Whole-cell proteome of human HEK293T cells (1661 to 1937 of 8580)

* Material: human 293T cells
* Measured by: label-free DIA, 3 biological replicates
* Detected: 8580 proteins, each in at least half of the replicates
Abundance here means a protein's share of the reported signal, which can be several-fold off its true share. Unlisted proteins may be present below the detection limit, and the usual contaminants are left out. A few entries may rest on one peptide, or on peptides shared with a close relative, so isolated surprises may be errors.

1661. PITPNA Phosphatidylinositol transfer protein alpha isoform [Q00169] [100 ppm]
1662. MRPL46 Large ribosomal subunit protein mL46 [Q9H2W6] [100 ppm]
1663. PCLAF PCNA-associated factor [Q15004] [100 ppm]
1664. UTP14A U3 small nucleolar RNA-associated protein 14 homolog A [Q9BVJ6] [100 ppm]
1665. YME1L1 ATP-dependent zinc metalloprotease YME1L1 [Q96TA2] [100 ppm]
1666. DBNL Drebrin-like protein [Q9UJU6] [100 ppm]
1667. DHX16 Pre-mRNA-splicing factor ATP-dependent RNA helicase DHX16 [O60231] [100 ppm]
1668. PEA15 Astrocytic phosphoprotein PEA-15 [Q15121] [100 ppm]
1669. ELP1 Elongator complex protein 1 [O95163] [100 ppm]
1670. DDX20 Probable ATP-dependent RNA helicase DDX20 [Q9UHI6] [100 ppm]
1671. VPS25 Vacuolar protein-sorting-associated protein 25 [Q9BRG1] [99 ppm]
1672. PNO1 RNA-binding protein PNO1 [Q9NRX1] [99 ppm]
1673. CCAR1 Cell division cycle and apoptosis regulator protein 1 [Q8IX12] [99 ppm]
1674. PPME1 Protein phosphatase methylesterase 1 [Q9Y570] [99 ppm]
1675. AKR7A2 Aflatoxin B1 aldehyde reductase member 2 [O43488] [99 ppm]
1676. NEK4 Serine/threonine-protein kinase Nek4 [P51957] [99 ppm]
1677. RAB2A Ras-related protein Rab-2A [P61019] [99 ppm]
1678. BID BH3-interacting domain death agonist [P55957] [99 ppm]
1679. MTDH Protein LYRIC [Q86UE4] [99 ppm]
1680. ADD1 Alpha-adducin [P35611] [99 ppm]
1681. GEMIN5 Gem-associated protein 5 [Q8TEQ6] [99 ppm]
1682. NVL Nuclear valosin-containing protein-like [O15381] [99 ppm]
1683. CRK Adapter molecule crk [P46108] [98 ppm]
1684. PAIP1 Polyadenylate-binding protein-interacting protein 1 [Q9H074] [98 ppm]
1685. MRPS31 Small ribosomal subunit protein mS31 [Q92665] [98 ppm]
1686. COX8A Cytochrome c oxidase subunit 8A, mitochondrial [P10176] [98 ppm]
1687. GCC2 GRIP and coiled-coil domain-containing protein 2 [Q8IWJ2] [98 ppm]
1688. PAF1 RNA polymerase II-associated factor 1 homolog [Q8N7H5] [98 ppm]
1689. MOB4 MOB-like protein phocein [Q9Y3A3] [98 ppm]
1690. MCMBP Mini-chromosome maintenance complex-binding protein [Q9BTE3] [98 ppm]
1691. IDH2 Isocitrate dehydrogenase [NADP], mitochondrial [P48735] [98 ppm]
1692. DNAJC2 DnaJ homolog subfamily C member 2 [Q99543] [98 ppm]
1693. CYP51A1 Lanosterol 14-alpha demethylase [Q16850] [98 ppm]
1694. NIF3L1 NIF3-like protein 1 [Q9GZT8] [98 ppm]
1695. PACSIN3 Protein kinase C and casein kinase substrate in neurons protein 3 [Q9UKS6] [98 ppm]
1696. CEPT1 Choline/ethanolaminephosphotransferase 1 [Q9Y6K0] [98 ppm]
1697. ADPRS ADP-ribosylhydrolase ARH3 [Q9NX46] [98 ppm]
1698. EEA1 Early endosome antigen 1 [Q15075] [98 ppm]
1699. GNB1 Guanine nucleotide-binding protein G(I)/G(S)/G(T) subunit beta-1 [P62873] [98 ppm]
1700. CLPB Mitochondrial disaggregase [Q9H078] [98 ppm]
1701. SAP30BP SAP30-binding protein [Q9UHR5] [98 ppm]
1702. LYPLA2 Acyl-protein thioesterase 2 [O95372] [98 ppm]
1703. NDUFB2 NADH dehydrogenase [ubiquinone] 1 beta subcomplex subunit 2, mitochondrial [O95178] [97 ppm]
1704. TMED5 Transmembrane emp24 domain-containing protein 5 [Q9Y3A6] [97 ppm]
1705. CMTR1 Cap-specific mRNA (nucleoside-2'-O-)-methyltransferase 1 [Q8N1G2] [97 ppm]
1706. P4HA1 Prolyl 4-hydroxylase subunit alpha-1 [P13674] [97 ppm]
1707. PSMD9 26S proteasome non-ATPase regulatory subunit 9 [O00233] [97 ppm]
1708. PPIE Peptidyl-prolyl cis-trans isomerase E [Q9UNP9] [97 ppm]
1709. SURF4 Surfeit locus protein 4 [O15260] [96 ppm]
1710. INTS3 Integrator complex subunit 3 [Q68E01] [96 ppm]
1711. SERPINH1 Serpin H1 [P50454] [96 ppm]
1712. PELO Protein pelota homolog [Q9BRX2] [96 ppm]
1713. FLAD1 FAD synthase [Q8NFF5] [96 ppm]
1714. PSMB4 Proteasome subunit beta type-4 [P28070] [96 ppm]
1715. THOP1 Thimet oligopeptidase [P52888] [96 ppm]
1716. IPO9 Importin-9 [Q96P70] [96 ppm]
1717. RBM42 RNA-binding protein 42 [Q9BTD8] [96 ppm]
1718. ZNF184 Zinc finger protein 184 [Q99676] [96 ppm]
1719. NDUFB8 NADH dehydrogenase [ubiquinone] 1 beta subcomplex subunit 8, mitochondrial [O95169] [96 ppm]
1720. STT3B Dolichyl-diphosphooligosaccharide--protein glycosyltransferase subunit STT3B [Q8TCJ2] [96 ppm]
1721. PPM1F Protein phosphatase 1F [P49593] [96 ppm]
1722. HELLS Lymphoid-specific helicase [Q9NRZ9] [96 ppm]
1723. SIN3A Paired amphipathic helix protein Sin3a [Q96ST3] [96 ppm]
1724. TM9SF2 Transmembrane 9 superfamily member 2 [Q99805] [96 ppm]
1725. TRIM25 E3 ubiquitin/ISG15 ligase TRIM25 [Q14258] [96 ppm]
1726. MID1 E3 ubiquitin-protein ligase Midline-1 [O15344] [96 ppm]
1727. POLR2B DNA-directed RNA polymerase II subunit RPB2 [P30876] [96 ppm]
1728. DNTTIP2 Deoxynucleotidyltransferase terminal-interacting protein 2 [Q5QJE6] [96 ppm]
1729. DNAJA3 DnaJ homolog subfamily A member 3, mitochondrial [Q96EY1] [95 ppm]
1730. SEC61A1 Protein transport protein Sec61 subunit alpha isoform 1 [P61619] [95 ppm]
1731. DLAT Dihydrolipoyllysine-residue acetyltransferase component of pyruvate dehydrogenase complex, mitochondrial [P10515] [95 ppm]
1732. ZC3H11A Zinc finger CCCH domain-containing protein 11A [O75152] [95 ppm]
1733. NDUFAF3 NADH dehydrogenase [ubiquinone] 1 alpha subcomplex assembly factor 3 [Q9BU61] [95 ppm]
1734. LANCL1 Glutathione S-transferase LANCL1 [O43813] [95 ppm]
1735. MRPL43 Large ribosomal subunit protein mL43 [Q8N983] [95 ppm]
1736. CKS2 Cyclin-dependent kinases regulatory subunit 2 [P33552] [95 ppm]
1737. RSU1 Ras suppressor protein 1 [Q15404] [94 ppm]
1738. MAPRE3 Microtubule-associated protein RP/EB family member 3 [Q9UPY8] [94 ppm]
1739. HIVEP2 Transcription factor HIVEP2 [P31629] [94 ppm]
1740. PRKAR2A cAMP-dependent protein kinase type II-alpha regulatory subunit [P13861] [94 ppm]
1741. NIP7 60S ribosome subunit biogenesis protein NIP7 homolog [Q9Y221] [94 ppm]
1742. LAS1L Ribosomal biogenesis protein LAS1L [Q9Y4W2] [94 ppm]
1743. DNAJC11 DnaJ homolog subfamily C member 11 [Q9NVH1] [94 ppm]
1744. KRR1 KRR1 small subunit processome component homolog [Q13601] [94 ppm]
1745. SNX6 Sorting nexin-6 [Q9UNH7] [94 ppm]
1746. OSTF1 Osteoclast-stimulating factor 1 [Q92882] [94 ppm]
1747. RPA2 Replication protein A 32 kDa subunit [P15927] [94 ppm]
1748. ATAD1 Outer mitochondrial transmembrane helix translocase [Q8NBU5] [94 ppm]
1749. ARPC2 Actin-related protein 2/3 complex subunit 2 [O15144] [94 ppm]
1750. CSTF1 Cleavage stimulation factor subunit 1 [Q05048] [94 ppm]
1751. CAB39 Calcium-binding protein 39 [Q9Y376] [93 ppm]
1752. SEC23B Protein transport protein Sec23B [Q15437] [93 ppm]
1753. RPP38 Ribonuclease P protein subunit p38 [P78345] [93 ppm]
1754. COPE Coatomer subunit epsilon [O14579] [93 ppm]
1755. MRPL4 Large ribosomal subunit protein uL4m [Q9BYD3] [93 ppm]
1756. COLGALT1 Procollagen galactosyltransferase 1 [Q8NBJ5] [93 ppm]
1757. MRPS11 Small ribosomal subunit protein uS11m [P82912] [93 ppm]
1758. MSN Moesin [P26038] [93 ppm]
1759. MIA3 Transport and Golgi organization protein 1 homolog [Q5JRA6] [93 ppm]
1760. MRPL50 Large ribosomal subunit protein mL50 [Q8N5N7] [93 ppm]
1761. RFC1 Replication factor C subunit 1 [P35251] [93 ppm]
1762. ARPC1A Actin-related protein 2/3 complex subunit 1A [Q92747] [93 ppm]
1763. COQ6 Ubiquinone biosynthesis monooxygenase COQ6, mitochondrial [Q9Y2Z9] [93 ppm]
1764. PALS2 Protein PALS2 [Q9NZW5] [93 ppm]
1765. NECTIN2 Nectin-2 [Q92692] [93 ppm]
1766. CTNNB1 Catenin beta-1 [P35222] [93 ppm]
1767. NDUFAF2 NADH dehydrogenase [ubiquinone] 1 alpha subcomplex assembly factor 2 [Q8N183] [93 ppm]
1768. KRI1 Protein KRI1 homolog [Q8N9T8] [93 ppm]
1769. SNX1 Sorting nexin-1 [Q13596] [93 ppm]
1770. RNASEH2C Ribonuclease H2 subunit C [Q8TDP1] [92 ppm]
1771. TEX10 Testis-expressed protein 10 [Q9NXF1] [92 ppm]
1772. GTPBP1 GTP-binding protein 1 [O00178] [92 ppm]
1773. COX7B Cytochrome c oxidase subunit 7B, mitochondrial [P24311] [92 ppm]
1774. MTX2 Metaxin-2 [O75431] [92 ppm]
1775. MRPS25 Small ribosomal subunit protein mS25 [P82663] [92 ppm]
1776. KYAT3 Kynurenine--oxoglutarate transaminase 3 [Q6YP21] [92 ppm]
1777. WDR3 WD repeat-containing protein 3 [Q9UNX4] [92 ppm]
1778. MDC1 Mediator of DNA damage checkpoint protein 1 [Q14676] [92 ppm]
1779. SPEN Msx2-interacting protein [Q96T58] [92 ppm]
1780. STX7 Syntaxin-7 [O15400] [92 ppm]
1781. DHX40 Probable ATP-dependent RNA helicase DHX40 [Q8IX18] [92 ppm]
1782. PYCR3 Pyrroline-5-carboxylate reductase 3 [Q53H96] [91 ppm]
1783. PDE12 2',5'-phosphodiesterase 12 [Q6L8Q7] [91 ppm]
1784. CUL4B Cullin 4B, isoform CRA_e [K4DI93] [91 ppm]
1785. CHMP1A Charged multivesicular body protein 1a [Q9HD42] [91 ppm]
1786. ECHDC1 Ethylmalonyl-CoA decarboxylase [Q9NTX5] [91 ppm]
1787. DDX54 ATP-dependent RNA helicase DDX54 [Q8TDD1] [91 ppm]
1788. CHLSN Protein cholesin [Q9BRJ6] [91 ppm]
1789. GATAD2B Transcriptional repressor p66-beta [Q8WXI9] [91 ppm]
1790. RPRD1A Regulation of nuclear pre-mRNA domain-containing protein 1A [Q96P16] [91 ppm]
1791. SMCHD1 Structural maintenance of chromosomes flexible hinge domain-containing protein 1 [A6NHR9] [91 ppm]
1792. LAMP1 Lysosome-associated membrane glycoprotein 1 [P11279] [91 ppm]
1793. CBX5 Chromobox protein homolog 5 [P45973] [91 ppm]
1794. IRGQ Immunity-related GTPase family Q protein [Q8WZA9] [91 ppm]
1795. NOC3L Nucleolar complex protein 3 homolog [Q8WTT2] [91 ppm]
1796. CHTOP Chromatin target of PRMT1 protein [Q9Y3Y2] [91 ppm]
1797. SLC25A22 Mitochondrial glutamate carrier 1 [Q9H936] [91 ppm]
1798. DYNC1LI2 Cytoplasmic dynein 1 light intermediate chain 2 [O43237] [91 ppm]
1799. CSRP2 Cysteine and glycine-rich protein 2 [Q16527] [91 ppm]
1800. TXNRD1 Thioredoxin reductase 1, cytoplasmic [Q16881] [91 ppm]
1801. NKTR NK-tumor recognition protein [P30414] [90 ppm]
1802. ERLIN2 Erlin-2 [O94905] [90 ppm]
1803. OGA Protein O-GlcNAcase [O60502] [90 ppm]
1804. USP39 Ubiquitin carboxyl-terminal hydrolase 39 [Q53GS9] [90 ppm]
1805. ZC3H14 Zinc finger CCCH domain-containing protein 14 [Q6PJT7] [90 ppm]
1806. CFDP1 Craniofacial development protein 1 [Q9UEE9] [90 ppm]
1807. ANKRD28 Serine/threonine-protein phosphatase 6 regulatory ankyrin repeat subunit A [O15084] [90 ppm]
1808. GMDS GDP-mannose 4,6 dehydratase [O60547] [90 ppm]
1809. PMVK Phosphomevalonate kinase [Q15126] [90 ppm]
1810. ANKHD1 Ankyrin repeat and KH domain-containing protein 1 [Q8IWZ3] [90 ppm]
1811. GLOD4 Glyoxalase domain-containing protein 4 [Q9HC38] [90 ppm]
1812. DLGAP5 Disks large-associated protein 5 [Q15398] [90 ppm]
1813. ZNF428 Zinc finger protein 428 [Q96B54] [90 ppm]
1814. SART1 U4/U6.U5 tri-snRNP-associated protein 1 [O43290] [90 ppm]
1815. SEC16A Protein transport protein Sec16A [O15027] [89 ppm]
1816. YY1 Transcriptional repressor protein YY1 [P25490] [89 ppm]
1817. NHERF2 Na(+)/H(+) exchange regulatory cofactor NHE-RF2 [Q15599] [89 ppm]
1818. CD81 CD81 antigen [P60033] [89 ppm]
1819. PUS1 Pseudouridylate synthase 1 homolog [Q9Y606] [89 ppm]
1820. PHOX2B Paired mesoderm homeobox protein 2B [Q99453] [89 ppm]
1821. CWC15 Spliceosome-associated protein CWC15 homolog [Q9P013] [89 ppm]
1822. ALG8 Dolichyl pyrophosphate Glc1Man9GlcNAc2 alpha-1,3-glucosyltransferase [Q9BVK2] [89 ppm]
1823. S100A2 Protein S100-A2 [P29034] [89 ppm, seen in 2 of 3]
1824. RRBP1 Ribosome-binding protein 1 [Q9P2E9] [89 ppm]
1825. PITRM1 Presequence protease, mitochondrial [Q5JRX3] [89 ppm]
1826. EXOSC5 Exosome complex component RRP46 [Q9NQT4] [89 ppm]
1827. DPM3 Dolichol-phosphate mannosyltransferase subunit 3 [Q9P2X0] [89 ppm]
1828. NUP153 Nuclear pore complex protein Nup153 [P49790] [89 ppm]
1829. TWF2 Twinfilin-2 [Q6IBS0] [88 ppm]
1830. CD63 CD63 antigen [P08962] [88 ppm]
1831. P3H1 Prolyl 3-hydroxylase 1 [Q32P28] [88 ppm]
1832. VAMP3 Vesicle-associated membrane protein 3 [Q15836] [88 ppm]
1833. CTTNBP2 Cortactin-binding protein 2 [Q8WZ74] [88 ppm, seen in 2 of 3]
1834. COPS2 COP9 signalosome complex subunit 2 [P61201] [88 ppm]
1835. ATG3 Ubiquitin-like-conjugating enzyme ATG3 [Q9NT62] [88 ppm]
1836. CTNNBL1 Beta-catenin-like protein 1 [Q8WYA6] [88 ppm]
1837. SGTB Small glutamine-rich tetratricopeptide repeat-containing protein beta [Q96EQ0] [88 ppm]
1838. FOXK1 Forkhead box protein K1 [P85037] [88 ppm]
1839. RAB1A Ras-related protein Rab-1A [P62820] [88 ppm]
1840. MAGED2 Melanoma-associated antigen D2 [Q9UNF1] [88 ppm]
1841. BRD4 Bromodomain-containing protein 4 [O60885] [88 ppm]
1842. KPNA3 Importin subunit alpha-4 [O00505] [88 ppm]
1843. GORASP2 Golgi reassembly-stacking protein 2 [Q9H8Y8] [88 ppm]
1844. YLPM1 YLP motif-containing protein 1 [P49750] [88 ppm]
1845. DDX56 Probable ATP-dependent RNA helicase DDX56 [Q9NY93] [88 ppm]
1846. MRFAP1 MORF4 family-associated protein 1 [Q9Y605] [88 ppm]
1847. RNF114 E3 ubiquitin-protein ligase RNF114 [Q9Y508] [88 ppm]
1848. UHRF1 E3 ubiquitin-protein ligase UHRF1 [Q96T88] [87 ppm]
1849. URB1 Nucleolar pre-ribosomal-associated protein 1 [O60287] [87 ppm]
1850. CHMP5 Charged multivesicular body protein 5 [Q9NZZ3] [87 ppm]
1851. RPE Ribulose-phosphate 3-epimerase [Q96AT9] [87 ppm]
1852. UBQLN2 Ubiquilin-2 [Q9UHD9] [87 ppm]
1853. EXOSC4 Exosome complex component RRP41 [Q9NPD3] [87 ppm]
1854. POLR2H DNA-directed RNA polymerases I, II, and III subunit RPABC3 [P52434] [87 ppm]
1855. GFM1 Elongation factor G, mitochondrial [Q96RP9] [87 ppm]
1856. ARFGEF1 Brefeldin A-inhibited guanine nucleotide-exchange protein 1 [Q9Y6D6] [87 ppm]
1857. PAK1 Serine/threonine-protein kinase PAK 1 [Q13153] [87 ppm]
1858. POLR2E DNA-directed RNA polymerases I, II, and III subunit RPABC1 [P19388] [87 ppm]
1859. CCNK Cyclin-K [O75909] [87 ppm]
1860. SNX5 Sorting nexin-5 [Q9Y5X3] [87 ppm]
1861. VPS4A Vacuolar protein sorting-associated protein 4A [Q9UN37] [87 ppm]
1862. MRPL13 Large ribosomal subunit protein uL13m [Q9BYD1] [86 ppm]
1863. FAM3A Protein FAM3A [P98173] [86 ppm]
1864. RRP9 U3 small nucleolar RNA-interacting protein 2 [O43818] [86 ppm]
1865. HEATR3 HEAT repeat-containing protein 3 [Q7Z4Q2] [86 ppm]
1866. PRIM2 DNA primase large subunit [P49643] [86 ppm]
1867. WDR75 WD repeat-containing protein 75 [Q8IWA0] [86 ppm]
1868. CIAO1 Probable cytosolic iron-sulfur protein assembly protein CIAO1 [O76071] [86 ppm]
1869. AMPD2 AMP deaminase 2 [Q01433] [86 ppm]
1870. RAD18 E3 ubiquitin-protein ligase RAD18 [Q9NS91] [86 ppm]
1871. YTHDF3 YTH domain-containing family protein 3 [Q7Z739] [86 ppm]
1872. RIF1 Telomere-associated protein RIF1 [Q5UIP0] [86 ppm]
1873. SEPTIN9 Septin-9 [Q9UHD8] [85 ppm]
1874. CENPF Centromere protein F [P49454] [85 ppm]
1875. TRAPPC5 Trafficking protein particle complex subunit 5 [Q8IUR0] [85 ppm]
1876. H1-0 Histone H1.0 [P07305] [85 ppm]
1877. OGFOD1 Prolyl 3-hydroxylase OGFOD1 [Q8N543] [85 ppm]
1878. TOR1AIP1 Torsin-1A-interacting protein 1 [Q5JTV8] [85 ppm]
1879. PPP6R3 Serine/threonine-protein phosphatase 6 regulatory subunit 3 [Q5H9R7] [85 ppm]
1880. TLN2 Talin-2 [Q9Y4G6] [85 ppm]
1881. RBM10 RNA-binding protein 10 [P98175] [85 ppm]
1882. UTP3 Something about silencing protein 10 [Q9NQZ2] [85 ppm]
1883. RHEB GTP-binding protein Rheb [Q15382] [85 ppm]
1884. XYLB Xylulose kinase [O75191] [85 ppm]
1885. RDH11 Retinol dehydrogenase 11 [Q8TC12] [85 ppm]
1886. TP53BP1 TP53-binding protein 1 [Q12888] [84 ppm]
1887. ZNRD2 Protein ZNRD2 [O60232] [84 ppm]
1888. FUNDC2 FUN14 domain-containing protein 2 [Q9BWH2] [84 ppm]
1889. CCDC6 Coiled-coil domain-containing protein 6 [Q16204] [84 ppm]
1890. MRPL11 Large ribosomal subunit protein uL11m [Q9Y3B7] [84 ppm]
1891. AP1G1 AP-1 complex subunit gamma-1 [O43747] [84 ppm]
1892. CPSF3 Cleavage and polyadenylation specificity factor subunit 3 [Q9UKF6] [84 ppm]
1893. XRCC1 DNA repair protein XRCC1 [P18887] [84 ppm]
1894. HLTF Helicase-like transcription factor [Q14527] [84 ppm]
1895. SIRT1 NAD-dependent protein deacetylase sirtuin-1 [Q96EB6] [83 ppm]
1896. PPP3R1 Calcineurin subunit B type 1 [P63098] [83 ppm]
1897. ECI1 Enoyl-CoA delta isomerase 1, mitochondrial [P42126] [83 ppm]
1898. CPSF2 Cleavage and polyadenylation specificity factor subunit 2 [Q9P2I0] [83 ppm]
1899. WDR46 WD repeat-containing protein 46 [O15213] [83 ppm]
1900. DPP3 Dipeptidyl peptidase 3 [Q9NY33] [83 ppm]
1901. CDK5 Cyclin-dependent kinase 5 [Q00535] [83 ppm]
1902. GALNT2 Polypeptide N-acetylgalactosaminyltransferase 2 [Q10471] [83 ppm]
1903. LARP4B La-related protein 4B [Q92615] [83 ppm]
1904. SRPK1 SRSF protein kinase 1 [Q96SB4] [83 ppm]
1905. ABHD14B Putative protein-lysine deacylase ABHD14B [Q96IU4] [82 ppm]
1906. DHX38 Pre-mRNA-splicing factor ATP-dependent RNA helicase PRP16 [Q92620] [82 ppm]
1907. NUP98 Nuclear pore complex protein Nup98-Nup96 [P52948] [82 ppm]
1908. LRATD2 Protein LRATD2 [Q96KN1] [82 ppm]
1909. AHCYL1 S-adenosylhomocysteine hydrolase-like protein 1 [O43865] [82 ppm]
1910. NIPSNAP1 Protein NipSnap homolog 1 [Q9BPW8] [82 ppm]
1911. KLC2 Kinesin light chain 2 [Q9H0B6] [82 ppm]
1912. GYS1 Glycogen [starch] synthase, muscle [P13807] [82 ppm]
1913. PREP Prolyl endopeptidase [P48147] [82 ppm]
1914. SCD Stearoyl-CoA desaturase [O00767] [82 ppm]
1915. EHD4 EH domain-containing protein 4 [Q9H223] [82 ppm]
1916. GBF1 Golgi-specific brefeldin A-resistance guanine nucleotide exchange factor 1 [Q92538] [82 ppm]
1917. ESYT1 Extended synaptotagmin-1 [Q9BSJ8] [82 ppm]
1918. FAM3C Protein FAM3C [Q92520] [82 ppm]
1919. ACSL4 Long-chain-fatty-acid--CoA ligase 4 [O60488] [82 ppm]
1920. PALLD Palladin [Q8WX93] [82 ppm]
1921. UBA6 Ubiquitin-like modifier-activating enzyme 6 [A0AVT1] [82 ppm]
1922. AP1AR AP-1 complex-associated regulatory protein [Q63HQ0] [82 ppm]
1923. MRPL38 Large ribosomal subunit protein mL38 [Q96DV4] [81 ppm]
1924. NAA25 N-alpha-acetyltransferase 25, NatB auxiliary subunit [Q14CX7] [81 ppm]
1925. CUL1 Cullin-1 [Q13616] [81 ppm]
1926. ANKFY1 Rabankyrin-5 [Q9P2R3] [81 ppm]
1927. HEXB Beta-hexosaminidase subunit beta [P07686] [81 ppm]
1928. CRYZL1 Quinone oxidoreductase-like protein 1 [O95825] [81 ppm]
1929. NIFK MKI67 FHA domain-interacting nucleolar phosphoprotein [Q9BYG3] [81 ppm]
1930. MRPL14 Large ribosomal subunit protein uL14m [Q6P1L8] [81 ppm]
1931. MRPL44 Large ribosomal subunit protein mL44 [Q9H9J2] [81 ppm]
1932. NOL6 Nucleolar protein 6 [Q9H6R4] [81 ppm]
1933. SF3A2 Splicing factor 3A subunit 2 [Q15428] [81 ppm]
1934. SESN2 Sestrin-2 [P58004] [81 ppm]
1935. PRKAR1A cAMP-dependent protein kinase type I-alpha regulatory subunit [P10644] [81 ppm]
1936. ZMPSTE24 CAAX prenyl protease 1 homolog [O75844] [81 ppm]
1937. UTP15 U3 small nucleolar RNA-associated protein 15 homolog [Q8TED0] [81 ppm]